# Streptococcus pneumoniae lacB, Galactose-6-phosphate isomerase subunit LacB

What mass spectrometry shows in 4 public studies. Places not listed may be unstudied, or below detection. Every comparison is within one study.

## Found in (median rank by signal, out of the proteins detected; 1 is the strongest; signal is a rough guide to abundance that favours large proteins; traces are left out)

* cultured cells; #410 of 1100 (4 studies, 56 to 670)

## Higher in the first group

* cultures of Streptococcus pneumoniae strain 180-15; galactose vs glucose as sugar in RPMI: 6.5× (n=6)
* cultures of Streptococcus pneumoniae strain 180-2; RPMI with galactose vs serum: 4.6× (n=6)
* cultures of Streptococcus pneumoniae strain 4496; RPMI with galactose vs serum: 5.3× (n=6)
* cultures of Streptococcus pneumoniae strain 4496; galactose vs glucose as sugar in RPMI: 4.2× (n=6)

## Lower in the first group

* cultures of Streptococcus pneumoniae strain 180-15; RPMI with glucose vs serum: 4.1× (n=6)